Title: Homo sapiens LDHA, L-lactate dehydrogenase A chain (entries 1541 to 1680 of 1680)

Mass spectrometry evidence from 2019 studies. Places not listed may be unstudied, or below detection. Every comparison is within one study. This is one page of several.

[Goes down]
single human MDA cells; fixed for 24 h (1) vs fresh: 1.7x (n=19)
human MHH-ES-1 Ewing sarcoma cells with doxycycline-inducible EWSR1-FLI1 shRNA; doxycycline-induced EWSR1-FLI1 knockdown vs untreated: 1.5x (n=3)
human iPSC-derived patterned motor neurons; differentiation time point 10 vs time point 1: 5.8x (n=2)
human MRC-5 lung fibroblast cells; baicalein vs control, both stimulated with TGF-β1: 1.8x (n=3)
primary human myotubes differentiated in culture from skeletal muscle myoblasts in serum-free medium; day 10 vs day 1 of differentiation, without IGF1: 1.6x (n=4)
primary human myotubes differentiated in culture from skeletal muscle myoblasts in serum-free medium; day 10 vs day 1 of differentiation, with IGF1: 1.8x (n=4)
neural progenitor cells differentiated from human induced pluripotent stem cells vs human induced pluripotent stem cells; neural progenitor cells vs pluripotent stem cells: 10x (n=6)
3D neural stem cell spheroids derived from human SBAD2 iPSCs by neural induction vs human SBAD2 induced pluripotent stem cells; day 21 neural stem cells vs day 0 iPSCs: 24x (n=5)
human PaTu-8902 pancreatic cancer cells; 500 nM brequinar (7 days) vs DMSO: 1.6x (n=3)
bioprinted 3D vascularized placenta barrier tissue models made from primary human trophoblasts and stroma cells; late-stage vs early-stage model: 1.6x (n=3)
human prostate cancer cell line clones edited with CRISPR-Cas9; METTL1 knockout vs control: 1.6x (n=8)
human RD-ES Ewing sarcoma cells with doxycycline-inducible EWSR1-FLI1 shRNA; doxycycline-induced EWSR1-FLI1 knockdown vs untreated: 1.5x (n=3)
human ReNcell neural stem cells differentiated into neurons; day 3 vs day 0 of neuronal induction, 2D culture: 1.4x (n=2)
human ReNcell neural stem cells differentiated into neurons; day 8 vs day 0 of neuronal induction, 2D culture: 1.8x (n=2)
human ReNcell neural stem cells differentiated into neurons; day 18 vs day 0 of neuronal induction, 2D culture: 1.8x (n=2)
human ReNcell neural stem cells differentiated into neurons; day 8 vs day 0 of neuronal induction, 3D culture: 1.7x (n=2)
human ReNcell neural stem cells differentiated into neurons; day 18 vs day 0 of neuronal induction, 3D culture: 2.8x (n=2)
human SH-SY5Y neuroblastoma cells; differentiated vs undifferentiated, wild type: 3.2x (n=3)
human SH-SY5Y neuroblastoma cells; differentiation for 10 days vs undifferentiated, wild type: 2.1x (n=3)
skin tape strips from adults with moderate-to-severe atopic dermatitis, abrocitinib arm; abrocitinib 4 weeks vs before treatment, lesional skin: 2.2x (n=11)
human SW620 colorectal cancer cells; oxaliplatin vs untreated, both with scramble siRNA: 2.6x (n=3)
human SW620 colorectal cancer cells; oxaliplatin vs untreated, both with OGT knockdown: 1.6x (n=3)
human U937 promonocytic cells; DON vs untreated: 1.3x (n=3)
human U937 promonocytic cells; DON plus prostratin vs untreated: 1.3x (n=3)
human UM-Chor1 chordoma cells expressing Cas9; TBXT-inhibiting DARPin D4 vs control DARPin E3_5, both with non-targeting sgRNA: 2x (n=3)
human UM-Chor1 chordoma cells expressing Cas9; TBXT-inhibiting DARPin D4 vs control DARPin E3_5, both with IGFBP3 knockout: 1.9x (n=3)

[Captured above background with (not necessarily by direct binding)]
anti-FLAG pull-downs from human 293 cells transfected with FLAG-AK2 vs anti-FLAG pull-downs from human 293 cells transfected with empty vector; FLAG-AK2 pull-down vs empty vector pull-down, both SDA crosslinked in cells: 4.1x (n=3)
anti-HA pull-downs from human A549 cells expressing HA-tagged viral proteins; HA-SARS-CoV-2 ORF3 pull-down vs control pull-down: 7.3x (n=4)
anti-His pull-downs from human A549 lung carcinoma cells transfected with GFP-His-tagged constructs; NCAP-GFP-His pull-down vs GFP-His alone, both untreated: 16x (n=3)
neutravidin pull-downs of biotinylated proteins from human adipocytes differentiated in culture from adipose-derived progenitor cells; PLIN1-APEX2 labeling vs negative control without H2O2, both with forskolin: 3x (n=3)
anti-HA immunoprecipitates from human ARPE19 cells with doxycycline-inducible CLN3-HA; CLN3-HA pull-down in complete medium vs control pull-down: 2.1x (n=3)
anti-HA immunoprecipitates from human ARPE19 cells with doxycycline-inducible CLN3-HA; CLN3-HA pull-down under starvation vs control pull-down: 2.5x (n=3)
surface-biotinylated proteins from immortalized human astrocyte cell line; biotin-labelled surface pull-down vs no-biotin control: quantified only in Astro biotin (n=3)
GFP pull-downs from chromatin-enriched fractions of human cells; mutant GFP-ELOF1 pull-down vs GFP alone, untreated: 13x (n=4)
streptavidin pull-downs of mitochondrial fractions from human cultured cells expressing TurboID (BF) fusions; NDUFA9 pull-down vs mitochondrial-targeted control, empty vector, DMSO: 2.9x (n=3)
streptavidin pull-downs of mitochondrial fractions from human cultured cells expressing TurboID (BF) fusions; ATP5A pull-down vs mitochondrial-targeted control, empty vector, DMSO: 2.3x (n=3)
streptavidin BioID pull-downs from human HEK293 T-REx Flp-In cells; METTL3-BirA* (C-terminal) pull-down vs NLS-BirA*: 3.3x (n=4)
streptavidin pull-downs of biotinylated nuclear proteins from human HCT116 cells; RBM42-APEX2 pull-down vs parental control without APEX2, untreated: 9.6x (n=3)
streptavidin pull-downs of biotinylated nuclear proteins from human HCT116 cells; RBM42-APEX2 pull-down vs parental control without APEX2, both etoposide-treated: 13x (n=3)
anti-FLAG pull-downs from human HEK293 cells; FLAG-ACAD11 pull-down vs empty vector control pull-down: 4.2x (n=5)
anti-FLAG pull-downs from human HEK293 cells transfected with FLAG-tagged constructs; FLAG-POLR3B wild type pull-down vs empty FLAG vector, 11 h: 2.1x (n=3)
streptavidin pull-downs from human HEK293T cell lysate; Ap3A photoaffinity probe with UV vs beads only: 210x (n=3)
streptavidin pull-downs from human HEK293T cell lysate; Ap3A photoaffinity probe vs control compound con-1: 250x (n=3)
streptavidin pull-downs from human HEK293T cell lysate; Ap3A photoaffinity probe with UV vs without UV: 31x (n=3)
human 293T cells expressing APEX2 alone or APEX2-tagged ER exit site components; APEX2-SEC12 vs APEX2 alone, in parental cells: 2.3x (n=4)
human 293T cells expressing APEX2 alone or APEX2-tagged ER exit site components; APEX2-SEC16A vs APEX2 alone, in TECPR2 mutant cells: 2x (n=4)
lysosome immunoprecipitations from human 293T cells expressing tagged TMEM192; TMEM192-3xHA vs TMEM192-2xFLAG IP, in parental cells: 3.3x (n=4)
streptavidin-bead pull-downs from human HEK293T cell lysate; chromatosome (unmodified H1.2) pull-down vs empty beads: 8.4x (n=3)
anti-HA pull-downs from human HEK293T AIFM1 knockout cells; AIFM1-HA pull-down vs mock: 5.8x (n=4)
anti-GFP pull-downs from human HEK293T cells transfected with GFP constructs; BBS4-GFP pull-down vs GFP alone: 2.2x (n=4)
WEL028 probe streptavidin pull-downs from human HL-60 cells differentiated towards macrophages with PMA (16 nM, 48 h); WEL028 (1 µM, 48 h) probe pull-down vs DMSO vehicle, FES S700C knock-in: 3.1x (n=3)
streptavidin pull-downs of biotinylated proteins from human HMC-1.2 mast cell leukemia cells expressing IRE1α-TurboID vs streptavidin pull-downs of biotinylated proteins from human HMC-1.2 mast cell leukemia cells expressing V5-TurboID; IRE1α-TurboID vs V5-TurboID control, both with tunicamycin: 3.1x (n=3)
streptavidin pull-downs of biotinylated proteins from human HMC-1.2 mast cell leukemia cells expressing IRE1β-TurboID vs streptavidin pull-downs of biotinylated proteins from human HMC-1.2 mast cell leukemia cells expressing V5-TurboID; IRE1β-TurboID vs V5-TurboID control, both with DMSO: 2.4x (n=3)
streptavidin pull-downs of biotinylated proteins from human HMC-1.2 mast cell leukemia cells expressing IRE1β-TurboID vs streptavidin pull-downs of biotinylated proteins from human HMC-1.2 mast cell leukemia cells expressing V5-TurboID; IRE1β-TurboID vs V5-TurboID control, both with tunicamycin: 3.5x (n=3)
immunoprecipitates from human induced pluripotent stem cells; anti-FUS IP vs anti-Flag control IP, wild-type, arsenite-stressed: quantified only in WT arsenite FUS IP (n=3)
anti-ISG15 immunoprecipitates from human MDA-MB-231 breast cancer cells; ISG15 pull-down in wild-type vs ISG15 knockout cells: 180x (n=2)
anti-ISG15 immunoprecipitates from human MDA-MB-231 breast cancer cells; ISG15 pull-down in wild-type vs UBE2L6 (UBC8) knockout cells: 29x (n=2)
streptavidin pull-downs of biotinylated proteins from human MRC-5/hTERT lung fibroblasts expressing TurboID fusions; IFNAR1-TurboID vs Lyn11-GFP-TurboID, no IFN-α2: 4.9x (n=2)
streptavidin pull-downs of biotinylated proteins from human MRC-5/hTERT lung fibroblasts expressing TurboID fusions; IFNAR1-TurboID vs Lyn11-GFP-TurboID, both with IFN-α2 for 60 min: 2.7x (n=3)
streptavidin pull-downs of biotinylated proteins from human MRC-5/hTERT lung fibroblasts expressing TurboID fusions; IRF9-TurboID vs TurboID-GFP, both with IFN-α2 for 20 min: 2.8x (n=3)
streptavidin pull-downs of biotinylated proteins from human MRC-5/hTERT lung fibroblasts expressing TurboID fusions; STAT1-TurboID vs TurboID-GFP, both with IFN-α2 for 20 min: 2.7x (n=3)
surface-biotinylated proteins from human NCH82 glioblastoma cells; biotin-labelled surface pull-down vs no-biotin control: quantified only in NCH82 biotin (n=3)
anti-GFP nanobody pull-downs from nuclear extracts of human U2OS cells; YFP-PML pull-down vs wild-type control pull-down, both untreated: 3.7x (n=4)
anti-GFP nanobody pull-downs from nuclear extracts of human U2OS cells; YFP-PML pull-down vs wild-type control pull-down, both treated with 1 uM arsenic for 2 h: 3.9x (n=4)
APEX2 proximity-labelling streptavidin pull-downs from human U2OS Flp-In T-REx cells expressing mitochondria-anchored FRB-FIS1; APEX2-ULK1 wild type vs APEX2 alone, both tethered to mitochondria: 3.4x (n=3)
surface-biotinylated proteins from human U-87 MG glioblastoma cells; biotin-labelled surface pull-down vs no-biotin control: quantified only in U87 biotin (n=3)

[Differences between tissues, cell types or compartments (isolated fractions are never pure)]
Homo sapiens extracellular vesicles; adipocyte-fraction EVs vs stromal vascular fraction EVs: 1.7x lower (n=11)
Homo sapiens; primary adipocytes vs stromal vascular fraction: 3x higher (n=7)
guanidine-HCl extracts of thoracic aortic aneurysm tissue from patients; anion exchange late peak vs early peak: 1.5x higher (n=3)
Homo sapiens ascites; EV-rich SEC fraction vs bulk protein SEC fraction: 4.9x higher (n=12)
Homo sapiens culture medium; CAF secretome vs colorectal cancer cell secretome: 1.4x lower (n=9)
Homo sapiens cardiac progenitor cells extracellular vesicles; P1 subpopulation vs unfractionated bulk sEVs: 1.7x higher (n=4)
Homo sapiens cardiac progenitor cells extracellular vesicles; P2 subpopulation vs unfractionated bulk sEVs: 1.5x lower (n=4)
small extracellular vesicles from human cardiac progenitor cell cultures, SEC-separated; P1 vs P2 subpopulation: 2.9x higher (n=4)
small extracellular vesicles from human cardiac progenitor cell cultures, SEC-separated; P3 vs P2 subpopulation: 1.8x higher (n=4)
Homo sapiens CD4+ T cells; nucleus vs cytosol, resting cells: 5.3x lower (n=3)
Homo sapiens CD4+ T cells; membrane/organelle fraction vs cytosol, resting cells: 3.9x lower (n=3)
cortical brain tissue of healthy adult humans; isolated cerebral vessels vs bulk cortical tissue: 5x lower (n=4)
Homo sapiens cerebrospinal fluid; extracellular vesicles vs input CSF: 2.2x higher (n=2, technical repeats)
Homo sapiens cultured cells; nucleus vs cytoplasm in mock-infected cells: 6.9x lower (n=4)
Homo sapiens; dermal interstitial fluid vs blood plasma: 13x higher (n=5)
conditioned medium of human DiFi colorectal cancer cells; exomeres vs extracellular vesicle pellet, 2D culture: 4.4x higher (n=3)
conditioned medium of human DiFi colorectal cancer cells; supermeres vs extracellular vesicle pellet, 2D culture: 5.3x higher (n=3)
conditioned medium of human DiFi colorectal cancer cells grown in a 3D hollow-fiber bioreactor; non-vesicular fraction vs small EVs: 9.1x lower (n=4)
laser-microdissected epithelial cells from human fallopian tube lesions and high-grade serous carcinoma; FOXJ1-positive vs FOXJ1-negative epithelium: 2.7x lower (n=25)
Homo sapiens; fibroblasts vs embryonic stem cells: 3.2x higher (n=3)
laser-capture microdissected formalin-fixed lung tissue from humans; fibroblastic foci vs IPF alveoli: 2x higher (n=12)
Homo sapiens; fibroblasts vs iPSCs: 2.6x higher (n=3)
Homo sapiens; foreskin fibroblasts vs H9 embryonic stem cells: 2x higher (n=3)
Homo sapiens foreskin fibroblasts; nuclear vs cytoplasmic fraction, mock-infected: 14x lower (n=3)
Homo sapiens; tumor cell regions vs cancer-associated fibroblast regions: 1.9x lower (n=3)
FFPE IDH-wild-type glioblastoma tissue sections; yellow vs red HAVOC partition: 1.7x higher (n=3)
Homo sapiens HEK293F cells; nuclear fraction vs cytoplasmic fraction: 13x lower (n=4)
Homo sapiens; HLE cells vs PH5CH hepatocytes: 1.9x higher (n=3)
Homo sapiens; HT-29 cells vs iPSCs: 1.9x higher (n=3)
Homo sapiens; KURAMOCHI vs OVSAHO cells: 2.2x lower (n=6)
Homo sapiens; KURAMOCHI vs NIHOVCAR3 cells: 1.8x lower (n=6)
Homo sapiens; liver sinusoidal endothelial cells vs hepatocytes: 2x lower (n=3)
Homo sapiens; low-density vs normal-density neutrophils, both after surgery: 2.2x lower (n=4)
Homo sapiens extracellular vesicles; MDA-MB-231 exosomes vs MCF7 exosomes: 3.1x higher (n=4)
extracellular vesicles from human MDA-MB-231 breast cancer cells; MoVes vs small EVs: 1.6x higher (n=3)
Homo sapiens extracellular vesicles; MDA-MB-453 exosomes vs MCF7 exosomes: 2.8x higher (n=4)
Homo sapiens; monocytes vs CD8+ T cells: 1.5x higher (n=4)
serum-free conditioned medium of human MRC5 lung fibroblasts; extracellular vesicle fraction vs soluble factor fraction: 12x lower (n=5)
human neural stem cells; nucleus vs whole cell input: 3.2x lower (n=4)
human neural stem cells; nucleus vs cytosol: 4.2x lower (n=4)
Homo sapiens; hSYN1::dTomato+ neurons vs SOX2::EGFP+ progenitors at day 90: 1.5x lower (n=3)
Homo sapiens; ductal organoids vs exocrine tissue: 7x higher (n=2)
Homo sapiens; islets vs exocrine tissue, non-pregnant: 2.6x lower (n=6)
Homo sapiens; PC3 vs 22RV1 cells, both vehicle controls in full medium: 3.7x higher (n=2)
Homo sapiens prefrontal cortex; large EVs vs small EVs, both from non-demented controls: 2.6x higher (n=3, technical repeats)
Homo sapiens; red blood cells vs dermal interstitial fluid: 2.4x lower (n=5)
Homo sapiens; RKO cells vs iPSCs: 2.2x higher (n=3)
Homo sapiens skeletal muscle; type II vs type I fibers, before training: 4x higher (n=12)
Homo sapiens skeletal muscle; type II vs type I fibers, before training: 3.1x higher (n=12)
Homo sapiens skeletal muscle fibers; fast-twitch vs slow-twitch fibers, before training: 3.2x higher (n=5)
Homo sapiens; skull vs pelvis: 1.8x lower (n=15)
human SW480 colorectal cancer cells; small extracellular vesicles vs cell lysate: 2.6x higher (n=3)
human SW480 colorectal cancer cells; large extracellular vesicles vs cell lysate: 2.7x higher (n=3)
human SW480 colorectal cancer cells; small membrane-bound remnants vs cell lysate: 1.9x higher (n=3)
human SW620 colorectal cancer cells; large extracellular vesicles vs cell lysate: 1.7x higher (n=3)
Homo sapiens; synovial fluid vs blood plasma: 5.8x higher (n=9)
Homo sapiens; type 2 vs type 1 fibres, before training: 2.7x higher (n=4)
Homo sapiens; whole adipose tissue vs stromal vascular fraction: 2.1x higher (n=7)
Homo sapiens white matter; purified myelin vs white matter homogenate: 5.5x lower (n=2)

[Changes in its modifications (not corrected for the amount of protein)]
K126 acetylation (P00338): human HAP1 cells; HDAC3 knockout with catalytically inactive HDAC3 vs wild type: 1.6x lower (n=3)
K14 acetylation (P00338): human HAP1 cells; HDAC3 knockout with catalytically inactive HDAC3 vs wild type: 1.7x lower (n=3)
K222 acetylation (P00338): human HAP1 cells; HDAC3 knockout with catalytically inactive HDAC3 vs wild type: 1.5x lower (n=3)
K228 acetylation (P00338): human HAP1 cells; HDAC3 knockout with catalytically inactive HDAC3 vs wild type: 1.6x lower (n=3)
K243 acetylation (P00338): human HAP1 cells; HDAC3 knockout with catalytically inactive HDAC3 vs wild type: 1.4x lower (n=3)
K318 ubiquitination (GlyGly-Lys) (P00338): human A549-ACE2 cells; SARS-CoV-2 infection (24 h) vs mock: 1.7x higher (n=4)
S310 phosphorylation (P00338): differentiated human SGBS adipocytes at day 12; 2 µM rosiglitazone vs solvent control: 1.6x higher (n=4)
S319 phosphorylation (P00338): human DLD-1 cells; 10% serum (10 min) vs untreated: 2.4x lower (n=4)
T74 phosphorylation (P00338): human ML-1 cells; 10% serum (10 min) vs untreated: 17x lower (n=4)
Y10 phosphorylation (P00338): human pancreatic tissue; pancreatic tumor vs non-tumor tissue: 3.1x higher (n=15)
Y10 phosphorylation (P00338): human SW620 colorectal carcinoma cells; regorafenib, selumetinib, vemurafenib and GDC-0994 combination vs vehicle: 1.7x lower (n=2)
Y10 tyrosine phosphorylation (P00338): human TMD8 B-cell lymphoma cells expressing analog-sensitive CSK-T266G; 3-IB-PP1 (120 min) vs DMSO: 1.5x lower (n=2)
Y10 tyrosine phosphorylation (P00338): human TMD8 B-cell lymphoma cells; CSK inhibitor (120 min) vs DMSO: 2.7x lower (n=3)
Y239 phosphotyrosine (P00338): washed blood platelets from healthy adult volunteers; CRP-XL (10 µg/ml, 5 min) vs resting: 1.4x lower (n=5)
Y239 phosphorylation (P00338): human K562 chronic myeloid leukemia cells and their imatinib-resistant derivative ImR; imatinib vs untreated in K562: 1.8x lower (n=4)